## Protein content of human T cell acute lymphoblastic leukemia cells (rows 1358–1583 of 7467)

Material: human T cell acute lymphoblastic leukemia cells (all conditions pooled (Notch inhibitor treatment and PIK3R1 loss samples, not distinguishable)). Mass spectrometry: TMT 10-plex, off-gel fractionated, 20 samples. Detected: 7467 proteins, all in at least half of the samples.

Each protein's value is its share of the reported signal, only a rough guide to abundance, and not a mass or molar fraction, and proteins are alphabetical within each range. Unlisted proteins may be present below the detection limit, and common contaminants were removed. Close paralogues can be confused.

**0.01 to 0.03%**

| gene name | description |
| --- | --- |
| A0A087WV05 | c-Myc-binding protein |
| ACADS | Short-chain specific acyl-CoA dehydrogenase, mitochondrial |
| ACAT2 | Acetyl-CoA acetyltransferase, cytosolic |
| ACOT13 | Acyl-coenzyme A thioesterase 13 |
| ACP1 | Low molecular weight phosphotyrosine protein phosphatase |
| ACSL3 | Fatty acid CoA ligase Acsl3 |
| ACTR1A | Alpha-centractin |
| ADA2 | Adenosine deaminase 2 |
| AHCYL1 | S-adenosylhomocysteine hydrolase-like protein 1 |
| AK2 | Adenylate kinase 2, mitochondrial |
| AKR7A2 | Aflatoxin B1 aldehyde reductase member 2 |
| AP3D1 | AP-3 complex subunit delta-1 |
| APRT | Adenine phosphoribosyltransferase |
| ARFGEF2 | Brefeldin A-inhibited guanine nucleotide-exchange protein 2 |
| ARPC5 | Actin-related protein 2/3 complex subunit 5 |
| ATP1B3 | Sodium/potassium-transporting ATPase subunit beta-3 |
| ATP6V1C1 | V-type proton ATPase subunit C 1 |
| BAG6 | BCL2-associated athanogene 6 |
| BAX | Apoptosis regulator BAX |
| BAZ1A | Bromodomain adjacent to zinc finger domain protein 1A |
| BDH2 | Dehydrogenase/reductase SDR family member 6 |
| BRIX1 | Ribosome biogenesis protein BRX1 homolog |
| BUD31 | Protein BUD31 homolog |
| C9orf78 | Splicing factor C9orf78 |
| CARHSP1 | Calcium-regulated heat-stable protein 1 |
| CBFB | Core-binding factor subunit beta |
| CCDC58 | Coiled-coil domain-containing protein 58 |
| CCNB1 | G2/mitotic-specific cyclin-B1 |
| CCS | Copper chaperone for superoxide dismutase |
| CDK2 | Cyclin-dependent kinase 2 |
| CDK6 | Cyclin-dependent kinase 6 |
| CDV3 | Protein CDV3 homolog |
| CELF2 | CUGBP Elav-like family member 2 |
| CEP55 | Centrosomal protein of 55 kDa |
| CFDP1 | Craniofacial development protein 1 |
| CHAF1A | Chromatin assembly factor 1 subunit A |
| CHAF1B | Chromatin assembly factor 1 subunit B |
| CHD8 | Chromodomain-helicase-DNA-binding protein 8 |
| CHMP1A | Charged multivesicular body protein 1a |
| CHMP2B | Charged multivesicular body protein 2b |
| CIP2A | Protein CIP2A |
| CISD2 | CDGSH iron-sulfur domain-containing protein 2 |
| CLPX | ATP-dependent clpX-like chaperone, mitochondrial |
| CMTR1 | Cap-specific mRNA (nucleoside-2'-O-)-methyltransferase 1 |
| CNN2 | Calponin |
| COMT | Catechol O-methyltransferase |
| COPS3 | COP9 signalosome complex subunit 3 |
| CPSF2 | Cleavage and polyadenylation specificity factor subunit 2 |
| CPSF3 | Cleavage and polyadenylation specificity factor subunit 3 |
| CREB1 | Cyclic AMP-responsive element-binding protein 1 |
| CTNNA1 | Catenin alpha-1 |
| CUL3 | Cullin-3 |
| CUX1 | Homeobox protein cut-like 1 |
| CYFIP2 | Cytoplasmic FMR1-interacting protein 2 |
| DAP3 | Small ribosomal subunit protein mS29 |
| DARS2 | Aspartate--tRNA ligase, mitochondrial |
| DAZAP1 | DAZ-associated protein 1 |
| DGKA | Diacylglycerol kinase alpha |
| DHX16 | Pre-mRNA-splicing factor ATP-dependent RNA helicase DHX16 |
| DHX36 | ATP-dependent DNA/RNA helicase DHX36 |
| DHX8 | ATP-dependent RNA helicase DHX8 |
| DIDO1 | Death-inducer obliterator 1 |
| DIS3 | Exosome complex exonuclease RRP44 |
| DNAJB11 | DnaJ homolog subfamily B member 11 |
| DNAJC19 | Mitochondrial import inner membrane translocase subunit TIM14 |
| DPF2 | Zinc finger protein ubi-d4 |
| DRG1 | Developmentally-regulated GTP-binding protein 1 |
| DYNLL1 | Dynein light chain 1, cytoplasmic |
| EBNA1BP2 | Probable rRNA-processing protein EBP2 |
| EMC1 | ER membrane protein complex subunit 1 |
| ENY2 | Transcription and mRNA export factor ENY2 |
| ETFA | Electron transfer flavoprotein subunit alpha, mitochondrial |
| EXOC1 | Exocyst complex component 1 |
| EXOC2 | Exocyst complex component 2 |
| EXOC7 | Exocyst complex component 7 |
| FECH | Ferrochelatase, mitochondrial |
| FRG1 | Protein FRG1 |
| GAPVD1 | GTPase-activating protein and VPS9 domain-containing protein 1 |
| GINS3 | DNA replication complex GINS protein PSF3 |
| GNPDA1 | Glucosamine-6-phosphate deaminase 1 |
| GOLGA3 | Golgin subfamily A member 3 |
| GPATCH8 | G patch domain-containing protein 8 |
| GRK2 | Beta-adrenergic receptor kinase 1 |
| GRWD1 | Glutamate-rich WD repeat-containing protein 1 |
| GSTM3 | Glutathione S-transferase Mu 3 |
| H2AC21 | Histone H2A type 2-B |
| H2AZ2 | Histone H2A.V |
| HEATR1 | HEAT repeat-containing protein 1 |
| HEXIM1 | Protein HEXIM1 |
| HMBS | Porphobilinogen deaminase |
| HSPA4L | Heat shock 70 kDa protein 4L |
| ILKAP | Integrin-linked kinase-associated serine/threonine phosphatase 2C |
| IMPA1 | Inositol monophosphatase 1 |
| INTS13 | Integrator complex subunit 13 |
| ISYNA1 | Inositol-3-phosphate synthase 1 |
| ITGB2 | Integrin beta |
| ITPA | Inosine triphosphate pyrophosphatase |
| IWS1 | Protein IWS1 homolog |
| KIN | DNA/RNA-binding protein KIN17 |
| LARP4 | La-related protein 4 |
| LAS1L | Ribosomal biogenesis protein LAS1L |
| LGALS1 | Galectin-1 |
| LSM6 | U6 snRNA-associated Sm-like protein LSm6 |
| LSM7 | U6 snRNA-associated Sm-like protein LSm7 |
| LSM8 | U6 snRNA-associated Sm-like protein LSm8 |
| LUC7L | Putative RNA-binding protein Luc7-like 1 |
| LZIC | Protein LZIC |
| MAD2L1 | Mitotic spindle assembly checkpoint protein MAD2A |
| MAGT1 | Dolichyl-diphosphooligosaccharide--protein glycosyltransferase subunit MAGT1 |
| MAP1A | Microtubule-associated protein 1A |
| MAPK1 | Mitogen-activated protein kinase 1 |
| MCMBP | Mini-chromosome maintenance complex-binding protein |
| MESD | LRP chaperone MESD |
| MFAP1 | Microfibrillar-associated protein 1 |
| MPHOSPH10 | U3 small nucleolar ribonucleoprotein protein MPP10 |
| MRPL11 | Large ribosomal subunit protein uL11m |
| MRPS7 | Small ribosomal subunit protein uS7m |
| MTCH2 | Mitochondrial carrier homolog 2 |
| MYB | Transcriptional activator Myb |
| NACA | Nascent polypeptide-associated complex subunit alpha, muscle-specific form |
| NAE1 | NEDD8-activating enzyme E1 regulatory subunit |
| NCBP1 | Nuclear cap-binding protein subunit 1 |
| NDC80 | Kinetochore protein NDC80 homolog |
| NDUFA10 | NADH dehydrogenase [ubiquinone] 1 alpha subcomplex subunit 10, mitochondrial |
| NDUFA9 | NADH dehydrogenase [ubiquinone] 1 alpha subcomplex subunit 9, mitochondrial |
| NDUFS1 | NADH-ubiquinone oxidoreductase 75 kDa subunit, mitochondrial |
| NDUFS8 | NADH dehydrogenase [ubiquinone] iron-sulfur protein 8, mitochondrial |
| NDUFV2 | NADH dehydrogenase [ubiquinone] flavoprotein 2, mitochondrial |
| NEMF | Ribosome quality control complex subunit NEMF |
| NIFK | MKI67 FHA domain-interacting nucleolar phosphoprotein |
| NIPSNAP3A | Protein NipSnap homolog 3A |
| NMT1 | Glycylpeptide N-tetradecanoyltransferase 1 |
| NOL8 | Nucleolar protein 8 |
| NPC2 | Epididymal secretory protein E1 |
| NSFL1C | NSFL1 cofactor p47 |
| OSTF1 | Osteoclast-stimulating factor 1 |
| PBXIP1 | Pre-B-cell leukemia transcription factor-interacting protein 1 |
| PCF11 | Pre-mRNA cleavage complex 2 protein Pcf11 |
| PCK2 | Phosphoenolpyruvate carboxykinase [GTP], mitochondrial |
| PFDN5 | Prefoldin subunit 5 |
| PNO1 | RNA-binding protein PNO1 |
| POLD1 | DNA polymerase delta catalytic subunit |
| POLE | DNA polymerase epsilon catalytic subunit A |
| PPP1CA | Serine/threonine-protein phosphatase PP1-alpha catalytic subunit |
| PPP1CB | Serine/threonine-protein phosphatase PP1-beta catalytic subunit |
| PPP4R2 | Serine/threonine-protein phosphatase 4 regulatory subunit 2 |
| PPP4R4 | Serine/threonine-protein phosphatase 4 regulatory subunit 4 |
| PQBP1 | Polyglutamine-binding protein 1 |
| PRKCB | Protein kinase C beta type |
| PRPF38B | Pre-mRNA-splicing factor 38B |
| PRPSAP2 | Phosphoribosyl pyrophosphate synthase-associated protein 2 |
| PRRC1 | Protein PRRC1 |
| PRRC2A | Protein PRRC2A |
| PRXL2A | Peroxiredoxin-like 2A |
| PSMD8 | 26S proteasome non-ATPase regulatory subunit 8 |
| PSMG1 | Proteasome assembly chaperone 1 |
| PTBP3 | Polypyrimidine tract-binding protein 3 |
| PTGES2 | Prostaglandin E synthase 2 |
| PURB | Transcriptional regulator protein Pur-beta |
| PWP2 | Periodic tryptophan protein 2 homolog |
| RAB5B | Ras-related protein Rab-5B |
| RACGAP1 | Rac GTPase-activating protein 1 |
| RBM12B | RNA-binding protein 12B |
| RBM27 | RNA-binding protein 27 |
| RBM34 | RNA-binding protein 34 |
| RBM42 | RNA-binding protein 42 |
| RBM6 | RNA-binding protein 6 |
| RCOR1 | REST corepressor 1 |
| RDX | Radixin |
| REV3L | DNA polymerase zeta catalytic subunit |
| RPL29 | 60S ribosomal protein L29 |
| RRM2 | Ribonucleoside-diphosphate reductase subunit M2 |
| RRP12 | RRP12-like protein |
| RRP7A | Ribosomal RNA-processing protein 7 homolog A |
| RTN3 | Reticulon-3 |
| SACM1L | Phosphatidylinositol-3-phosphatase SAC1 |
| SCAF4 | SR-related and CTD-associated factor 4 |
| SCCPDH | Saccharopine dehydrogenase-like oxidoreductase |
| SDAD1 | Protein SDA1 homolog |
| SEC16A | Protein transport protein sec16 |
| SEC23B | Protein transport protein Sec23B |
| SEPTIN1 | Septin-1 |
| SF3B4 | Splicing factor 3B subunit 4 |
| SF3B5 | Splicing factor 3B subunit 5 |
| SFSWAP | Splicing factor, suppressor of white-apricot homolog |
| SH3GLB1 | Endophilin-B1 |
| SLC25A1 | Tricarboxylate transport protein, mitochondrial |
| SNRPC | U1 small nuclear ribonucleoprotein C |
| SPATA5 | Vesicle-fusing ATPase |
| SRPRB | Signal recognition particle receptor subunit beta |
| SRSF3 | Serine/arginine-rich splicing factor 3 |
| SSR1 | Translocon-associated protein subunit alpha |
| SSR4 | Translocon-associated protein subunit delta |
| STRN | Striatin |
| STXBP3 | Syntaxin-binding protein 3 |
| SUCLG2 | Succinate--CoA ligase [GDP-forming] subunit beta, mitochondrial |
| SUMO2 | Small ubiquitin-related modifier 2 |
| TACC1 | Transforming acidic coiled-coil-containing protein 1 |
| TAF4 | Transcription initiation factor TFIID subunit 4 |
| TASOR | Protein TASOR |
| TBL3 | Transducin beta-like protein 3 |
| TBRG4 | FAST kinase domain-containing protein 4 |
| THOC3 | THO complex subunit 3 |
| TLK2 | Serine/threonine-protein kinase tousled-like 2 |
| TMED2 | Transmembrane emp24 domain-containing protein 2 |
| TMX1 | Thioredoxin-related transmembrane protein 1 |
| TOMM40 | Mitochondrial import receptor subunit TOM40 homolog |
| TPD52L2 | Tumor protein D54 |
| TRIP12 | E3 ubiquitin-protein ligase TRIP12 |
| TRNT1 | CCA tRNA nucleotidyltransferase 1, mitochondrial |
| TRRAP | Transformation/transcription domain-associated protein |
| TSFM | Elongation factor Ts, mitochondrial |
| TSN | Component 3 of promoter of RISC |
| UBR5 | E3 ubiquitin-protein ligase UBR5 |
| UFM1 | Ubiquitin-fold modifier 1 |
| USP11 | Ubiquitin carboxyl-terminal hydrolase 11 |
| USP15 | Ubiquitin carboxyl-terminal hydrolase 15 |
| USP24 | Ubiquitin carboxyl-terminal hydrolase 24 |
| USP47 | Ubiquitin carboxyl-terminal hydrolase 47 |
| USP48 | Ubiquitin carboxyl-terminal hydrolase 48 |
| UTP15 | U3 small nucleolar RNA-associated protein 15 homolog |
| VAV1 | Proto-oncogene vav |
| WDR36 | WD repeat-containing protein 36 |
| YME1L1 | ATP-dependent zinc metalloprotease YME1L1 |
| ZPR1 | Zinc finger protein ZPR1 |
| ZRANB2 | Zinc finger Ran-binding domain-containing protein 2 |